# Mus musculus Pmm2, Phosphomannomutase 2 (entries 1 to 184 of 369)

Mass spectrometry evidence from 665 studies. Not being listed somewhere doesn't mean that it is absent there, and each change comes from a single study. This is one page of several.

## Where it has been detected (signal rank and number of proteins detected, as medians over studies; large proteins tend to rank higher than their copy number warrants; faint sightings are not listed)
* submandibular gland | rank 140 of 3900 (1 study)
* sublingual gland | rank 140 of 3900 (1 study)
* Paneth cells (Mus musculus with Salmonella enterica) | rank 200 of 4600 (1 study)
* Paneth cells | rank 210 of 4600 (1 study)
* large intestine | rank 330 of 7300 (1 study)
* colonic mucus | rank 200 of 1500 (1 study)
* prostate | rank 320 of 3100 (2 studies, 240 to 400)
* pancreatic cancer organoids | rank 450 of 5100 (1 study)
* IMG microglial cells | rank 560 of 7700 (2 studies, 530 to 600)
* lacrimal gland | rank 280 of 1500 (1 study)
* peritoneal macrophages | rank 620 of 6800 (1 study)
* colon (Mus musculus with Citrobacter rodentium) | rank 540 of 4700 (1 study)
* proximal colon | rank 640 of 5900 (1 study)
* peritoneal mast cells | rank 580 of 4700 (1 study)
* intestinal epithelial cells | rank 740 of 7300 (1 study)
* colon | rank 520 of 3300 (12 studies, middle half 490 to 620)
* forearm bone | rank 750 of 6400 (1 study)
* mast cells | rank 760 of 6600 (1 study)
* distal colon | rank 730 of 6000 (1 study)
* femur | rank 740 of 6200 (1 study)
* paw skin | rank 790 of 6900 (2 studies, 750 to 830)
* mini-oocytes | rank 750 of 6000 (1 study)
* pelvis | rank 760 of 6100 (1 study)
* tenocytes | rank 790 of 6200 (1 study)
* pancreatic islets | rank 760 of 5700 (6 studies, 560 to 930)
* splenic red pulp macrophages | rank 810 of 6400 (1 study)
* intestine | rank 790 of 6000 (4 studies, 550 to 1500)
* peritoneal exudate cells | rank 700 of 4700 (1 study)
* small intestine | rank 740 of 5200 (3 studies, 450 to 810)
* primary hepatocytes | rank 730 of 4900 (2 studies, 540 to 920)
* spleen T cells | rank 600 of 3300 (1 study)
* cardiomyocytes | rank 680 of 3900 (2 studies, 440 to 920)
* jejunum | rank 810 of 5400 (3 studies, 280 to 830)
* cecum | rank 720 of 4200 (1 study)
* pancreas | rank 780 of 4800 (4 studies, 520 to 1700)
* liver sinusoidal endothelial cells | rank 910 of 6500 (1 study)
* γδT17 cells | rank 890 of 6100 (1 study)
* neuroblastoma tumor | rank 1000 of 8200 (2 studies, 800 to 1300)
* colon secretory progenitor cells | rank 400 of 1100 (1 study)
* pancreatic cancer cells | rank 1000 of 7100 (1 study)
* cultured microglia | rank 1000 of 7000 (1 study)
* ileum (Mus musculus with Schistosoma mansoni) | rank 390 of 1100 (1 study)
* C2C12 cells | rank 930 of 6100 (2 studies, 760 to 1100)
* glomeruli | rank 1200 of 9700 (1 study)
* Hoxb8-derived macrophages | rank 860 of 5100 (2 studies, 820 to 910)
* B16 cells | rank 900 of 5600 (1 study)
* stomach | rank 1100 of 7700 (3 studies, 580 to 1100)
* C2C12 myotubes | rank 740 of 3800 (3 studies, 690 to 2600)
* preosteoclasts | rank 900 of 5600 (1 study)
* muscle | rank 720 of 3500 (2 studies, 490 to 960)
* gonadal adipose tissue | rank 1000 of 6400 (1 study)
* immortalized bone marrow-derived macrophages | rank 850 of 4400 (5 studies, 760 to 1300)
* colon epithelium (Mus musculus with Citrobacter rodentium) | rank 1000 of 6300 (1 study)
* microglia | rank 1000 of 6100 (8 studies, middle half 830 to 1300)
* marginal zone B cells | rank 920 of 4900 (1 study)
* liver | rank 910 of 4800 (91 studies, middle half 810 to 1100)
* splenic marginal zone B cells | rank 930 of 4900 (1 study)
* adipose tissue | rank 1100 of 6500 (1 study)
* bone marrow-derived macrophages | rank 990 of 5100 (11 studies, middle half 900 to 1200)
* leukemia stem cells | rank 1100 of 6100 (2 studies, 800 to 1400)
* T cells | rank 1100 of 6100 (3 studies, 820 to 1900)
* blood basophils | rank 850 of 3700 (1 study)
* lymph node T cells | rank 1200 of 7000 (1 study)
* BMA3.1A7 cells | rank 1100 of 5500 (1 study)
* natural killer cells | rank 960 of 4600 (2 studies, 850 to 1100)
* colon epithelial cells | rank 970 of 4700 (5 studies, 570 to 2500)
* calvaria | rank 960 of 4600 (1 study)
* small intestine epithelium | rank 930 of 4200 (2 studies, 740 to 1100)
* gonadal white adipocytes | rank 1200 of 7600 (1 study)
* lung neutrophils | rank 900 of 4000 (2 studies, 890 to 920)
* spleen | rank 1100 of 6300 (12 studies, middle half 920 to 1400)
* NIH-3T3 cells | rank 1000 of 4900 (7 studies, 380 to 2400)
* aorta | rank 980 of 4400 (3 studies, 850 to 1600)
* reticulocytes | rank 660 of 2000 (1 study)
* subcutaneous white adipose tissue | rank 1200 of 6100 (3 studies, 1000 to 1600)
* macrophages | rank 1100 of 5500 (2 studies, 850 to 1400)
* glomerular endothelial cells | rank 950 of 4000 (1 study)
* tear fluid | rank 540 of 1300 (2 studies, 510 to 580)
* pluripotent stem cells | rank 1300 of 7000 (1 study)
* immortalized macrophages | rank 890 of 3400 (2 studies, 740 to 1000)
* colon absorptive progenitor cells | rank 620 of 1600 (1 study)
* brown adipose tissue | rank 1000 of 4300 (11 studies, middle half 860 to 1100)
* intestinal crypts | rank 950 of 3800 (2 studies, 480 to 1400)
* thoracic aorta | rank 1400 of 7900 (1 study)
* hepatocytes | rank 970 of 3900 (5 studies, 460 to 2700)
* soleus muscle | rank 1000 of 4500 (6 studies, 600 to 1400)
* diaphragm | rank 1200 of 6100 (1 study)
* RAW264.7 cells (Mus musculus with Streptococcus suis) | rank 830 of 2800 (1 study)
* ileum | rank 630 of 1600 (3 studies, 410 to 930)
* CD8+ T cells | rank 1300 of 6500 (14 studies, middle half 1100 to 1700)
* colon enterocytes | rank 620 of 1500 (1 study)
* saliva | rank 850 of 2700 (1 study)
* cardiac endothelial cells | rank 760 of 2100 (1 study)
* dorsal root ganglion macrophages | rank 710 of 1900 (1 study)
* muscle stem cells | rank 1300 of 5900 (2 studies, 910 to 1600)
* cortical thymic epithelial cells | rank 910 of 2900 (1 study)
* Th17 cells | rank 1300 of 6000 (1 study)
* right ventricle | rank 1200 of 4800 (4 studies, 770 to 1800)
* left ventricle | rank 1200 of 4700 (6 studies, 720 to 1800)
* epididymal white adipose tissue | rank 1200 of 4800 (5 studies, 470 to 1500)
* visceral adipose tissue | rank 1400 of 6300 (2 studies, 1300 to 1500)
* activated B cells | rank 1500 of 7800 (2 studies, 1400 to 1600)
* lung tumor | rank 1300 of 5500 (1 study)
* ML-1 cells | rank 1500 of 7000 (1 study)
* heart | rank 1100 of 4100 (27 studies, middle half 960 to 1300)
* CD4+ T cells | rank 1400 of 6600 (8 studies, middle half 1100 to 1600)
* Hepa 1-6 cells | rank 1400 of 6100 (2 studies, 1300 to 1500)
* MutuDC cells | rank 1400 of 6400 (1 study)
* olfactory bulb | rank 1300 of 5200 (2 studies, 1100 to 1500)
* podocytes | rank 1300 of 5500 (2 studies, 1300 to 1400)
* lung | rank 1400 of 5700 (19 studies, middle half 970 to 1600)
* heart left ventricle | rank 1200 of 4200 (5 studies, 460 to 2200)
* B16-F10 cells | rank 1600 of 7400 (1 study)
* cerebrospinal fluid | rank 820 of 2000 (2 studies, 190 to 1400)
* CLU177 cells | rank 1200 of 4100 (1 study)
* subcutaneous adipose tissue | rank 1400 of 6200 (2 studies, 1300 to 1600)
* glomerulus | rank 1200 of 4200 (5 studies, 660 to 2200)
* spinal cord macrophages | rank 1700 of 8400 (1 study)
* circle of Willis | rank 1200 of 4000 (1 study)
* skeletal muscle | rank 1100 of 3500 (14 studies, middle half 1000 to 1300)
* gastric epithelial cells | rank 1200 of 4400 (1 study)
* cancer-associated fibroblasts | rank 1400 of 5500 (1 study)
* MIN6 cells | rank 1400 of 5600 (2 studies, 1300 to 1500)
* NCU10K cells | rank 1100 of 3600 (1 study)
* bone marrow | rank 1200 of 4400 (4 studies, 480 to 1700)
* BV-2 cells | rank 1500 of 6000 (5 studies, 1300 to 1800)
* blastocyst | rank 1200 of 4300 (4 studies, 460 to 1900)
* 8-cell embryo | rank 1200 of 3900 (2 studies, 1100 to 1300)
* rectus femoris muscle | rank 980 of 2700 (1 study)
* thymus | rank 1700 of 7800 (3 studies, 1500 to 1700)
* lung fibroblasts | rank 1600 of 7100 (1 study)
* ear dermis | rank 850 of 2000 (1 study)
* gastrocnemius muscle | rank 1100 of 3400 (5 studies, 930 to 1400)
* morula | rank 1100 of 3300 (3 studies, 970 to 1300)
* bone marrow-derived dendritic cells (Mus musculus with Murine coronavirus) | rank 980 of 2600 (1 study)
* spleen B cells | rank 1500 of 5900 (2 studies, 1400 to 1600)
* alveolar macrophages | rank 1200 of 4000 (1 study)
* intestinal organoids | rank 1300 of 4600 (3 studies, 800 to 1400)
* naive CD8+ T cells | rank 1400 of 4700 (2 studies, 1300 to 1400)
* hematopoietic progenitor cells | rank 1600 of 6600 (1 study)
* muscle-tendon junction | rank 1200 of 3400 (1 study)
* colon crypt stem cells | rank 800 of 1600 (1 study)
* Hoxb8 progenitor cells | rank 1400 of 4800 (1 study)
* kidney | rank 1500 of 5200 (24 studies, middle half 1200 to 1700)
* peripheral nerve | rank 1100 of 2900 (1 study)
* kidney (Mus musculus with Mouse kidney parvovirus) | rank 950 of 2100 (1 study)
* kidney glomerulus | rank 1900 of 8800 (1 study)
* frontal cortex | rank 1500 of 5400 (2 studies, 1200 to 1900)
* embryonic fibroblasts | rank 1600 of 5900 (22 studies, middle half 1300 to 2000)
* MPC3 cells | rank 1100 of 2500 (1 study)
* Ba/F3 cells | rank 1500 of 4900 (3 studies, 1400 to 2500)
* nucleus pulposus | rank 1400 of 4300 (1 study)
* bone marrow neutrophils | rank 1300 of 4000 (3 studies, 1300 to 1700)
* bone marrow-derived dendritic cells | rank 1100 of 2900 (2 studies, 1100 to 1200)
* cytotoxic T cells | rank 1700 of 6600 (5 studies, 1500 to 1900)
* quadriceps muscle | rank 1200 of 3100 (3 studies, 1200 to 1400)
* neural stem cells | rank 1700 of 6000 (2 studies, 1400 to 1900)
* pericytes | rank 1500 of 5000 (1 study)
* right atrium | rank 1600 of 5500 (2 studies, 1400 to 1800)
* GT1-7 cells | rank 1300 of 3700 (1 study)
* pre-B cells | rank 1200 of 3000 (2 studies, 900 to 1500)
* T-cell blasts | rank 1400 of 4100 (1 study)
* left atrium | rank 1600 of 5300 (2 studies, 1400 to 1800)
* oocytes | rank 1300 of 3600 (4 studies, 1200 to 2000)
* full-grown oocytes | rank 1200 of 3200 (2 studies, 1100 to 1300)
* liver endothelial cells | rank 1400 of 4100 (1 study)
* skin | rank 1100 of 2600 (4 studies, 920 to 1400)
* round spermatids | rank 1700 of 6100 (2 studies)
* small cell lung cancer cells | rank 1700 of 5700 (1 study)
* activated splenocytes | rank 1600 of 5000 (1 study)
* blood progenitor cells | rank 2000 of 8300 (1 study)
* LLC cells | rank 1600 of 5500 (1 study)
* trachea | rank 800 of 1300 (1 study)
* sciatic nerve | rank 1800 of 6400 (5 studies, 1400 to 2800)
* testis | rank 1700 of 5500 (8 studies, middle half 1300 to 2100)
* NSC-34 cells | rank 1800 of 6300 (1 study)
* late 2-cell embryo | rank 1600 of 5200 (2 studies, 1200 to 2000)
* MEF cells | rank 1600 of 5100 (1 study)
* bone marrow inflammatory monocytes | rank 1900 of 6700 (1 study)
* renal proximal tubule cells | rank 1000 of 2000 (1 study)
* Hoxb8-derived neutrophils | rank 1400 of 3900 (1 study)
* reprogrammed hepatocytes | rank 1400 of 3800 (1 study)
* activated CD4+ T cells | rank 1600 of 4600 (2 studies, 1500 to 1700)
* RAW264.7 cells | rank 1600 of 4900 (5 studies, 1100 to 1900)